Title: Sus scrofa S100A4 – Protein S100

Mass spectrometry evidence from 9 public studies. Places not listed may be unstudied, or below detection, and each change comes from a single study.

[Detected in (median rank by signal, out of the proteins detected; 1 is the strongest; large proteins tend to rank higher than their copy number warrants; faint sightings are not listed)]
peripheral blood mononuclear cells	#160 of 2800 (1 study)
lung	#620 of 4600 (1 study)
airway leukocytes	#660 of 2400 (1 study)
lung	#2000 of 6100 (1 study)
lung lower lobe	#2200 of 3200 (1 study)
pancreatic ductal organoids	#3600 of 8300 (1 study)
right atrium	#2800 of 5200 (1 study)
left atrium	#3000 of 5200 (1 study)
left ventricle	#3400 of 5000 (1 study)
anterior pituitary cells	#4000 of 6400 (1 study)

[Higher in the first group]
skeletal muscle (tibialis cranialis) of 3.5-month-old pigs | Duchenne muscular dystrophy model (DMD exon 52 deletion) vs wild type | quantified only in DMD (n=3)